C6SW63, 60S acidic ribosomal protein P1 in Glycine max

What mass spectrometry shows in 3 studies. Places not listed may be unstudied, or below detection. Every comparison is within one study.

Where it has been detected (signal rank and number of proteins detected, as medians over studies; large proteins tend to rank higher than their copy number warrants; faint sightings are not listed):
root	no. 450 of 5500 (1 study)
seed	no. 400 of 3500 (1 study)
radicle	no. 480 of 3100 (1 study)

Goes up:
50 mM CaCl2 vs water, in radicles of germinating soybean seeds: 1.5x (n=3)